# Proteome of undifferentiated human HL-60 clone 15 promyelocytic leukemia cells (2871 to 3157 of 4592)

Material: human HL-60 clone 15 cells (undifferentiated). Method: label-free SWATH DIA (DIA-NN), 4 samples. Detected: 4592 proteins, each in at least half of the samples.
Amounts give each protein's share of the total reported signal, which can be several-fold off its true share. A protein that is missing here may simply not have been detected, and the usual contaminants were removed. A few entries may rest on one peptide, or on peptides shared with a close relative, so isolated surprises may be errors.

- Large ribosomal subunit protein uL1m (MRPL1) [Q9BYD6] — 30 ppm
- Transcription factor MafG (MAFG) [O15525] — 30 ppm
- Regulator of microtubule dynamics protein 1 (RMDN1) [Q96DB5] — 30 ppm
- Cytosolic iron-sulfur assembly component 2B (CIAO2B) [Q9Y3D0] — 30 ppm
- Solute carrier family 12 member 6 (SLC12A6) [Q9UHW9] — 30 ppm
- Exportin-4 (XPO4) [Q9C0E2] — 30 ppm
- Sorting nexin-6 (SNX6/SNX5) [Q9UNH7] — 30 ppm
- Ribosomal biogenesis protein LAS1L (LAS1L) [Q9Y4W2] — 30 ppm
- Phosphoinositide 3-kinase regulatory subunit 4 (PIK3R4) [Q99570] — 30 ppm
- Argininosuccinate lyase (ASL) [P04424] — 30 ppm
- Ganglioside-induced differentiation-associated protein 2 (GDAP2) [Q9NXN4] — 30 ppm
- Small ribosomal subunit protein uS2m (MRPS2) [Q9Y399] — 30 ppm
- Leucine carboxyl methyltransferase 1 (LCMT1) [Q9UIC8] — 30 ppm
- Charged multivesicular body protein 2b (CHMP2B) [Q9UQN3] — 30 ppm
- Rho-associated protein kinase 2 (ROCK2) [O75116] — 30 ppm
- Vacuolar protein sorting-associated protein 11 homolog (VPS11) [Q9H270] — 30 ppm
- Cleavage and polyadenylation specificity factor subunit 2 (CPSF2) [Q9P2I0] — 30 ppm
- Dipeptidyl peptidase 9 (DPP9) [Q86TI2] — 30 ppm
- Protein O-glucosyltransferase 1 (POGLUT1) [Q8NBL1] — 30 ppm
- Alpha/beta hydrolase domain-containing protein 17B (ABHD17B) [Q5VST6] — 30 ppm
- U4/U6 small nuclear ribonucleoprotein Prp4 (PRPF4) [O43172] — 30 ppm
- EARP and GARP complex-interacting protein 1 (EIPR1) [Q53HC9] — 30 ppm
- Tubulin-specific chaperone D (TBCD) [Q9BTW9] — 30 ppm
- E3 ubiquitin-protein ligase BRE1B (RNF40) [O75150] — 30 ppm
- B-cell lymphoma/leukemia 10 (BCL10) [O95999] — 30 ppm
- Sterile alpha motif domain-containing protein 1 (SAMD1) [Q6SPF0] — 30 ppm
- KH domain-containing protein 3 (KHDC3L) [Q587J8] — 30 ppm, found in 2 of 4
- Cyclin-G-associated kinase (GAK) [O14976] — 30 ppm
- Branched-chain-amino-acid aminotransferase, mitochondrial (BCAT2) [O15382] — 30 ppm
- Golgin subfamily A member 3 (GOLGA3) [Q08378] — 29 ppm
- 60S ribosomal export protein NMD3 (NMD3) [Q96D46] — 29 ppm
- FYVE, RhoGEF and PH domain-containing protein 3 (FGD3) [Q5JSP0] — 29 ppm
- TSC22 domain family protein 4 (TSC22D4) [Q9Y3Q8] — 29 ppm
- Small COPII coat GTPase SAR1B (SAR1B) [Q9Y6B6] — 29 ppm
- Ras-related protein Rab-37 (RAB37) [Q96AX2] — 29 ppm
- RNA-binding motif, single-stranded-interacting protein 1 (RBMS1) [P29558] — 29 ppm
- Mitochondrial import inner membrane translocase subunit Tim9 (TIMM9) [Q9Y5J7] — 29 ppm
- Nucleolar complex protein 3 homolog (NOC3L) [Q8WTT2] — 29 ppm
- RAS protein activator like-3 (RASAL3) [Q86YV0] — 29 ppm
- Leucine--tRNA ligase, mitochondrial (LARS2) [Q15031] — 29 ppm
- Serine/threonine-protein kinase Nek7 (NEK7) [Q8TDX7] — 29 ppm
- Armadillo repeat-containing protein 10 (ARMC10) [Q8N2F6] — 29 ppm
- Pre-mRNA-splicing factor ISY1 homolog (ISY1) [Q9ULR0] — 29 ppm
- Cell division control protein 45 homolog (CDC45) [O75419] — 29 ppm
- Plexin-B2 (PLXNB2) [O15031] — 29 ppm
- Osteopetrosis-associated transmembrane protein 1 (OSTM1) [Q86WC4] — 29 ppm
- Endoplasmic reticulum-Golgi intermediate compartment protein 2 (ERGIC2) [Q96RQ1] — 29 ppm
- Trafficking protein particle complex subunit 4 (TRAPPC4) [Q9Y296] — 29 ppm
- E3 ubiquitin-protein ligase makorin-2 (MKRN2) [Q9H000] — 29 ppm
- EKC/KEOPS complex subunit GON7 (GON7) [Q9BXV9] — 29 ppm
- Rho GTPase-activating protein 9 (ARHGAP9) [Q9BRR9] — 29 ppm
- Pre-mRNA-splicing regulator WTAP (WTAP) [Q15007] — 29 ppm
- SWI/SNF-related matrix-associated actin-dependent regulator of chromatin subfamily A member 4 (SMARCA4) [P51532] — 29 ppm
- Anaphase-promoting complex subunit 4 (ANAPC4) [Q9UJX5] — 29 ppm
- DNA polymerase subunit gamma-1 (POLG) [P54098] — 29 ppm
- ATP-dependent zinc metalloprotease YME1L1 (YME1L1) [Q96TA2] — 29 ppm
- Methyl-CpG-binding domain protein 3 (MBD3) [O95983] — 29 ppm
- ER membrane protein complex subunit 2 (EMC2) [Q15006] — 29 ppm
- Peroxisomal acyl-coenzyme A oxidase 3 (ACOX3) [O15254] — 29 ppm
- Oxysterol-binding protein-related protein 9 (OSBPL9) [Q96SU4] — 29 ppm
- Rab11 family-interacting protein 1 (RAB11FIP1) [Q6WKZ4] — 29 ppm
- Zinc finger CCCH domain-containing protein 7A (ZC3H7A) [Q8IWR0] — 29 ppm
- NADH dehydrogenase [ubiquinone] 1 alpha subcomplex assembly factor 2 (NDUFAF2) [Q8N183] — 29 ppm
- Putative WAS protein family homolog 3 (WASH3P/WASH2P) [C4AMC7] — 29 ppm
- LIM domain-containing protein 2 (LIMD2) [Q9BT23] — 29 ppm
- Signal recognition particle 19 kDa protein (SRP19) [P09132] — 29 ppm
- Neurabin-2 (PPP1R9B) [Q96SB3] — 29 ppm
- MICOS complex subunit MIC27 (APOOL) [Q6UXV4] — 29 ppm
- Insulin receptor substrate 2 (IRS2) [Q9Y4H2] — 29 ppm
- Ubiquitin-conjugating enzyme E2 J1 (UBE2J1) [Q9Y385] — 29 ppm
- Tyrosine-protein phosphatase non-receptor type substrate 1 (SIRPA) [P78324] — 29 ppm
- Zinc finger CCCH domain-containing protein 4 (ZC3H4) [Q9UPT8] — 29 ppm
- Beta-1,4-galactosyltransferase 1 (B4GALT1) [P15291] — 29 ppm
- Charged multivesicular body protein 6 (CHMP6) [Q96FZ7] — 29 ppm
- Pseudouridylate synthase 7 homolog (PUS7) [Q96PZ0] — 29 ppm
- Epididymis-specific alpha-mannosidase (MAN2B2) [Q9Y2E5] — 29 ppm
- Ras-related protein Rab-4A (RAB4A/RAB4B) [P20338] — 29 ppm
- Deoxynucleotidyltransferase terminal-interacting protein 2 (DNTTIP2) [Q5QJE6] — 29 ppm
- Thiopurine S-methyltransferase (TPMT) [P51580] — 29 ppm
- Low-density lipoprotein receptor (LDLR) [P01130] — 29 ppm
- pre-mRNA 3' end processing protein WDR33 (WDR33) [Q9C0J8] — 29 ppm
- Sortilin-related receptor (SORL1) [Q92673] — 29 ppm
- Oxysterol-binding protein-related protein 1 (OSBPL1A) [Q9BXW6] — 29 ppm
- Conserved oligomeric Golgi complex subunit 4 (COG4) [Q9H9E3] — 29 ppm
- Inner nuclear membrane protein Man1 (LEMD3) [Q9Y2U8] — 29 ppm
- Mitochondrial disaggregase (CLPB) [Q9H078] — 29 ppm
- Ribosomal protein S6 kinase alpha-2 (RPS6KA2/RPS6KA1) [Q15349] — 28 ppm
- SR-related and CTD-associated factor 4 (SCAF4/SCAF8) [O95104] — 28 ppm
- Pericentriolar material 1 protein (PCM1) [Q15154] — 28 ppm
- Beta-arrestin-1 (ARRB1) [P49407] — 28 ppm
- V-type proton ATPase subunit H (ATP6V1H) [Q9UI12] — 28 ppm
- Protein AATF (AATF) [Q9NY61] — 28 ppm
- Condensin-2 complex subunit G2 (NCAPG2) [Q86XI2] — 28 ppm
- Ubiquitin carboxyl-terminal hydrolase 4 (USP4) [Q13107] — 28 ppm
- Sideroflexin-4 (SFXN4) [Q6P4A7] — 28 ppm
- WD repeat-containing protein 55 (WDR55) [Q9H6Y2] — 28 ppm
- Gamma-tubulin complex component 3 (TUBGCP3) [Q96CW5] — 28 ppm
- Ankyrin repeat domain-containing protein 13A (ANKRD13A) [Q8IZ07] — 28 ppm
- AP-1 complex subunit gamma-like 2 (AP1G2) [O75843] — 28 ppm
- D-glutamate cyclase, mitochondrial (DGLUCY) [Q7Z3D6] — 28 ppm
- Sarcolemmal membrane-associated protein (SLMAP) [Q14BN4] — 28 ppm
- Protein YIPF4 (YIPF4) [Q9BSR8] — 28 ppm
- Copper chaperone for superoxide dismutase (CCS) [O14618] — 28 ppm
- Suppressor of SWI4 1 homolog (PPAN) [Q9NQ55] — 28 ppm
- Ras-related protein Rab-7b (RAB7B) [Q96AH8] — 28 ppm
- Elongator complex protein 1 (ELP1) [O95163] — 28 ppm
- tRNA-dihydrouridine(47) synthase [NAD(P)(+)]-like (DUS3L) [Q96G46] — 28 ppm
- Serine/threonine-protein phosphatase 2A 56 kDa regulatory subunit delta isoform (PPP2R5D) [Q14738] — 28 ppm
- Pleckstrin homology domain-containing family F member 2 (PLEKHF2) [Q9H8W4] — 28 ppm
- Condensin complex subunit 1 (NCAPD2) [Q15021] — 28 ppm
- Mitochondrial inner membrane protein OXA1L (OXA1L) [Q15070] — 28 ppm
- AN1-type zinc finger protein 1 (ZFAND1) [Q8TCF1] — 28 ppm
- Protein pelota homolog (PELO) [Q9BRX2] — 28 ppm
- Arf-GAP with SH3 domain, ANK repeat and PH domain-containing protein 1 (ASAP1) [Q9ULH1] — 28 ppm
- FAST kinase domain-containing protein 4 (TBRG4) [Q969Z0] — 28 ppm
- Leucine-rich repeat and WD repeat-containing protein 1 (LRWD1) [Q9UFC0] — 28 ppm
- Bis(5'-adenosyl)-triphosphatase (FHIT) [P49789] — 28 ppm
- Ubiquitin carboxyl-terminal hydrolase 24 (USP24) [Q9UPU5] — 28 ppm
- Vacuolar protein sorting-associated protein 16 homolog (VPS16) [Q9H269] — 28 ppm
- Arf-GAP with GTPase, ANK repeat and PH domain-containing protein 2 (AGAP2) [Q99490] — 28 ppm
- NADH dehydrogenase [ubiquinone] iron-sulfur protein 6, mitochondrial (NDUFS6) [O75380] — 28 ppm
- Trimethylguanosine synthase (TGS1) [Q96RS0] — 28 ppm
- Chromodomain-helicase-DNA-binding protein 2 (CHD2) [O14647] — 28 ppm
- ADP-ribosylhydrolase ARH3 (ADPRS) [Q9NX46] — 28 ppm
- Isocitrate dehydrogenase [NAD] subunit gamma, mitochondrial (IDH3G) [P51553] — 28 ppm
- Serine/threonine-protein kinase A-Raf (ARAF) [P10398] — 28 ppm
- Cyclic AMP-responsive element-binding protein 1 (CREB1) [P16220] — 28 ppm
- Isochorismatase domain-containing protein 2 (ISOC2) [Q96AB3] — 28 ppm
- Integrator complex subunit 2 (INTS2) [Q9H0H0] — 28 ppm
- Integrator complex subunit 13 (INTS13) [Q9NVM9] — 28 ppm
- Zinc finger protein 655 (ZNF655) [Q8N720] — 28 ppm
- Negative elongation factor A (NELFA) [Q9H3P2] — 28 ppm
- ATPase WRNIP1 (WRNIP1) [Q96S55] — 28 ppm
- Calcium uptake protein 1, mitochondrial (MICU1) [Q9BPX6] — 28 ppm
- CCR4-NOT transcription complex subunit 10 (CNOT10) [Q9H9A5] — 28 ppm
- Poly(A) polymerase alpha (PAPOLA/PAPOLB) [P51003] — 28 ppm
- Translation initiation factor eIF2B subunit gamma (EIF2B3) [Q9NR50] — 28 ppm
- AT-rich interactive domain-containing protein 1A (ARID1A) [O14497] — 28 ppm
- E3 ubiquitin-protein ligase RNF126 (RNF126) [Q9BV68] — 28 ppm
- Small ribosomal subunit protein uS10m (MRPS10) [P82664] — 28 ppm
- Methylmalonate-semialdehyde/malonate-semialdehyde dehydrogenase [acylating], mitochondrial (ALDH6A1) [Q02252] — 28 ppm
- Arrestin-C (ARR3) [P36575] — 28 ppm, found in 3 of 4
- Alpha-galactosidase A (GLA) [P06280] — 28 ppm
- RNA polymerase-associated protein RTF1 homolog (RTF1) [Q92541] — 28 ppm
- Nuclear factor of activated T-cells, cytoplasmic 2 (NFATC2) [Q13469] — 28 ppm
- Sphingosine 1-phosphate receptor 4 (S1PR4) [O95977] — 28 ppm
- Death-associated protein 1 (DAP) [P51397] — 28 ppm
- Golgin subfamily B member 1 (GOLGB1) [Q14789] — 28 ppm
- Coiled-coil domain-containing protein 43 (CCDC43) [Q96MW1] — 28 ppm
- Cytoplasmic FMR1-interacting protein 2 (CYFIP2) [Q96F07] — 28 ppm
- Exosome complex component CSL4 (EXOSC1) [Q9Y3B2] — 27 ppm
- Zinc finger protein 638 (ZNF638) [Q14966] — 27 ppm
- TYRO protein tyrosine kinase-binding protein (TYROBP) [O43914] — 27 ppm
- Ras-related protein Rap-2c (RAP2C) [Q9Y3L5] — 27 ppm
- Supervillin (SVIL) [O95425] — 27 ppm
- Transmembrane protein 161A (TMEM161A) [Q9NX61] — 27 ppm
- Probable ATP-dependent RNA helicase DHX37 (DHX37) [Q8IY37] — 27 ppm
- CCR4-NOT transcription complex subunit 3 (CNOT3) [O75175] — 27 ppm
- tRNA (adenine(58)-N(1))-methyltransferase non-catalytic subunit TRM6 (TRMT6) [Q9UJA5] — 27 ppm
- SRSF protein kinase 2 (SRPK2/SRPK1/SRPK3) [P78362] — 27 ppm
- Carboxypeptidase D (CPD) [O75976] — 27 ppm
- Golgin subfamily A member 2 (GOLGA2) [Q08379] — 27 ppm
- Damage-control phosphatase ARMT1 (ARMT1) [Q9H993] — 27 ppm
- Engulfment and cell motility protein 2 (ELMO2) [Q96JJ3] — 27 ppm
- Monocyte differentiation antigen CD14 (CD14) [P08571] — 27 ppm, found in 3 of 4
- Transcription initiation factor IIA subunit 1 (GTF2A1) [P52655] — 27 ppm
- AP-1 complex subunit sigma-1A (AP1S1) [P61966] — 27 ppm
- Ubiquitin conjugation factor E4 A (UBE4A) [Q14139] — 27 ppm
- Zinc finger protein-like 1 (ZFPL1) [O95159] — 27 ppm
- ATP-dependent RNA helicase DDX51 (DDX51) [Q8N8A6] — 27 ppm
- Cartilage-associated protein (CRTAP) [O75718] — 27 ppm
- Signal transducer and activator of transcription 5A (STAT5A/STAT5B) [P42229] — 27 ppm
- Pre-B-cell leukemia transcription factor-interacting protein 1 (PBXIP1) [Q96AQ6] — 27 ppm
- Ribosomal protein uL30-like (RPL7L1) [Q6DKI1] — 27 ppm
- Proteasomal ATPase-associated factor 1 (PAAF1) [Q9BRP4] — 27 ppm
- Importin-8 (IPO8/IPO7) [O15397] — 27 ppm
- Ficolin-1 (FCN1) [O00602] — 27 ppm
- Echinoderm microtubule-associated protein-like 2 (EML2) [O95834] — 27 ppm
- Rab3 GTPase-activating protein non-catalytic subunit (RAB3GAP2) [Q9H2M9] — 27 ppm
- CCR4-NOT transcription complex subunit 2 (CNOT2) [Q9NZN8] — 27 ppm
- Protein unc-93 homolog B1 (UNC93B1) [Q9H1C4] — 27 ppm
- Thiol S-methyltransferase TMT1A (TMT1A) [Q9H8H3] — 27 ppm
- GPI ethanolamine phosphate transferase 2, catalytic subunit (PIGG) [Q5H8A4] — 27 ppm, found in 3 of 4
- Nuclear autoantigen Sp-100 (SP100) [P23497] — 27 ppm
- Receptor-interacting serine/threonine-protein kinase 1 (RIPK1) [Q13546] — 27 ppm
- Coilin (COIL) [P38432] — 27 ppm
- Succinate-semialdehyde dehydrogenase, mitochondrial (ALDH5A1) [P51649] — 27 ppm
- Activating signal cointegrator 1 complex subunit 3 (ASCC3) [Q8N3C0] — 27 ppm
- Armadillo repeat-containing protein 8 (ARMC8) [Q8IUR7] — 27 ppm
- 1-phosphatidylinositol 4,5-bisphosphate phosphodiesterase beta-3 (PLCB3) [Q01970] — 27 ppm
- Ectonucleoside triphosphate diphosphohydrolase 1 (ENTPD1) [P49961] — 27 ppm
- Protein Hook homolog 3 (HOOK3) [Q86VS8] — 27 ppm
- Histone-lysine N-methyltransferase EZH2 (EZH2) [Q15910] — 27 ppm
- Mitochondrial fission process protein 1 (MTFP1) [Q9UDX5] — 27 ppm
- Interferon-inducible double-stranded RNA-dependent protein kinase activator A (PRKRA) [O75569] — 27 ppm
- Vacuolar protein sorting-associated protein 28 homolog (VPS28) [Q9UK41] — 27 ppm
- Presequence protease, mitochondrial (PITRM1) [Q5JRX3] — 27 ppm
- Mitochondrial import inner membrane translocase subunit Tim22 (TIMM22) [Q9Y584] — 27 ppm
- Large ribosomal subunit protein bL20m (MRPL20) [Q9BYC9] — 27 ppm
- Large ribosomal subunit protein mL48 (MRPL48) [Q96GC5] — 27 ppm
- Decreased expression in renal and prostate cancer protein (DERPC) [P0CG12] — 27 ppm
- Striatin (STRN) [O43815] — 27 ppm
- Cell division cycle protein 16 homolog (CDC16) [Q13042] — 27 ppm
- Lysosome membrane protein 2 (SCARB2) [Q14108] — 27 ppm
- Protein polybromo-1 (PBRM1) [Q86U86] — 27 ppm
- CCR4-NOT transcription complex subunit 9 (CNOT9) [Q92600] — 27 ppm
- Histone-arginine methyltransferase CARM1 (CARM1) [Q86X55] — 27 ppm
- Pleckstrin homology domain-containing family O member 2 (PLEKHO2) [Q8TD55] — 27 ppm
- ER lumen protein-retaining receptor 2 (KDELR2) [P33947] — 27 ppm
- Serine/threonine-protein kinase WNK1 (WNK1) [Q9H4A3] — 27 ppm
- Secretory carrier-associated membrane protein 4 (SCAMP4) [Q969E2] — 27 ppm
- 5'-nucleotidase domain-containing protein 1 (NT5DC1) [Q5TFE4] — 27 ppm
- 5-hydroxymethyl-dUMP N-hydrolase (DNPH1) [O43598] — 27 ppm
- Mitochondrial glutamate carrier 1 (SLC25A22) [Q9H936] — 27 ppm
- CDGSH iron-sulfur domain-containing protein 1 (CISD1) [Q9NZ45] — 27 ppm
- Polyadenylate-binding protein 1-like (PABPC1L) [Q4VXU2] — 27 ppm
- WD repeat-containing protein 74 (WDR74) [Q6RFH5] — 26 ppm
- Small ribosomal subunit protein uS15m (MRPS15) [P82914] — 26 ppm
- Probable E3 ubiquitin-protein ligase HERC4 (HERC4) [Q5GLZ8] — 26 ppm
- Conserved oligomeric Golgi complex subunit 6 (COG6) [Q9Y2V7] — 26 ppm
- DNA-directed RNA polymerase II subunit RPB11-a (POLR2J/POLR2J2/POLR2J3) [P52435] — 26 ppm
- Protein tyrosine phosphatase receptor type C-associated protein (PTPRCAP) [Q14761] — 26 ppm
- Pterin-4-alpha-carbinolamine dehydratase (PCBD1) [P61457] — 26 ppm
- Bromodomain-containing protein 4 (BRD4) [O60885] — 26 ppm
- Uncharacterized protein CXorf38 (CXorf38) [Q8TB03] — 26 ppm
- Nuclear receptor-binding factor 2 (NRBF2) [Q96F24] — 26 ppm
- Neurolysin, mitochondrial (NLN) [Q9BYT8] — 26 ppm
- Ankyrin repeat domain-containing protein 27 (ANKRD27) [Q96NW4] — 26 ppm
- Rab3 GTPase-activating protein catalytic subunit (RAB3GAP1) [Q15042] — 26 ppm
- V-type proton ATPase 116 kDa subunit a 1 (ATP6V0A1) [Q93050] — 26 ppm
- Nucleolar GTP-binding protein 2 (GNL2) [Q13823] — 26 ppm
- Condensin complex subunit 2 (NCAPH) [Q15003] — 26 ppm
- Vam6/Vps39-like protein (VPS39) [Q96JC1] — 26 ppm
- Protein UXT (UXT) [Q9UBK9] — 26 ppm
- Low affinity immunoglobulin gamma Fc region receptor III-B (FCGR3B/FCGR3A) [O75015] — 26 ppm
- Cullin-4B (CUL4B) [Q13620] — 26 ppm
- eEF1A lysine and N-terminal methyltransferase (METTL13) [Q8N6R0] — 26 ppm
- Protein LSM12 (LSM12) [Q3MHD2] — 26 ppm
- Small subunit processome component 20 homolog (UTP20) [O75691] — 26 ppm
- ATP-dependent DNA helicase DDX31 (DDX31) [Q9H8H2] — 26 ppm
- Phosphatidylinositol-3,5-bisphosphate 3-phosphatase MTMR14 (MTMR14) [Q8NCE2] — 26 ppm
- Transmembrane protein 11, mitochondrial (TMEM11) [P17152] — 26 ppm, found in 3 of 4
- Methylcrotonoyl-CoA carboxylase beta chain, mitochondrial (MCCC2) [Q9HCC0] — 26 ppm
- Dual specificity protein phosphatase 23 (DUSP23) [Q9BVJ7] — 26 ppm
- AP-1 complex subunit sigma-2 (AP1S2) [P56377] — 26 ppm
- Acyl-coenzyme A thioesterase 13 (ACOT13) [Q9NPJ3] — 26 ppm
- Peptidyl-prolyl cis-trans isomerase-like 4 (PPIL4) [Q8WUA2] — 26 ppm
- Very long chain fatty acid elongase 1 (ELOVL1) [Q9BW60] — 26 ppm
- Polycomb protein SUZ12 (SUZ12) [Q15022] — 26 ppm
- DNA polymerase delta subunit 3 (POLD3) [Q15054] — 26 ppm
- VIP36-like protein (LMAN2L) [Q9H0V9] — 26 ppm
- WD repeat-containing protein 11 (WDR11) [Q9BZH6] — 26 ppm
- NADH dehydrogenase [ubiquinone] iron-sulfur protein 8, mitochondrial (NDUFS8) [O00217] — 26 ppm
- Neudesin (NENF) [Q9UMX5] — 26 ppm
- 1-acyl-sn-glycerol-3-phosphate acyltransferase epsilon (AGPAT5) [Q9NUQ2] — 26 ppm
- Vacuolar protein sorting-associated protein 33A (VPS33A) [Q96AX1] — 26 ppm
- Transport and Golgi organization protein 1 homolog (MIA3) [Q5JRA6] — 26 ppm
- RNA polymerase II-associated protein 3 (RPAP3) [Q9H6T3] — 26 ppm
- General transcription factor 3C polypeptide 4 (GTF3C4) [Q9UKN8] — 26 ppm
- Transmembrane protein 230 (TMEM230) [Q96A57] — 26 ppm
- Ceroid-lipofuscinosis neuronal protein 6 (CLN6) [Q9NWW5] — 26 ppm
- Chloride channel CLIC-like protein 1 (CLCC1) [Q96S66] — 26 ppm
- Uncharacterized protein KIAA2013 (KIAA2013) [Q8IYS2] — 26 ppm
- Triple QxxK/R motif-containing protein (TRIQK) [Q629K1] — 26 ppm
- Cytochrome b-c1 complex subunit 10 (UQCR11) [O14957] — 26 ppm, found in 3 of 4
- Histone H1.2 (H1-2) [P16403] — 26 ppm, found in 2 of 4
- General transcription factor 3C polypeptide 2 (GTF3C2) [Q8WUA4] — 26 ppm
- RNA-binding protein 33 (RBM33) [Q96EV2] — 26 ppm
- Signal transducer and activator of transcription 5B (STAT5B) [P51692] — 26 ppm
- U3 small nucleolar RNA-associated protein 15 homolog (UTP15) [Q8TED0] — 26 ppm
- Importin subunit alpha-5 (KPNA1) [P52294] — 26 ppm
- Serine/threonine-protein phosphatase 4 regulatory subunit 3A (PPP4R3A) [Q6IN85] — 26 ppm
- Lysosomal acid glucosylceramidase (GBA1) [P04062] — 26 ppm
- Protein ELYS (AHCTF1) [Q8WYP5] — 26 ppm
- Dysferlin (DYSF) [O75923] — 26 ppm
- Pleckstrin homology domain-containing family A member 2 (PLEKHA2) [Q9HB19] — 25 ppm
- Large ribosomal subunit protein mL49 (MRPL49) [Q13405] — 25 ppm
- Isochorismatase domain-containing protein 1 (ISOC1) [Q96CN7] — 25 ppm
- Protein FRG2 (FRG2) [Q64ET8] — 25 ppm, found in 3 of 4
- Guanine nucleotide-binding protein-like 3-like protein (GNL3L) [Q9NVN8] — 25 ppm
- Plasminogen receptor (KT) (PLGRKT) [Q9HBL7] — 25 ppm
- CMRF35-like molecule 1 (CD300LF) [Q8TDQ1] — 25 ppm
- Glutamate--cysteine ligase catalytic subunit (GCLC) [P48506] — 25 ppm
- Poly(A) RNA polymerase, mitochondrial (MTPAP) [Q9NVV4] — 25 ppm
- Cap-specific mRNA (nucleoside-2'-O-)-methyltransferase 1 (CMTR1) [Q8N1G2] — 25 ppm
- Protein disulfide isomerase CRELD2 (CRELD2) [Q6UXH1] — 25 ppm
- Protein Churchill (CHURC1) [Q8WUH1] — 25 ppm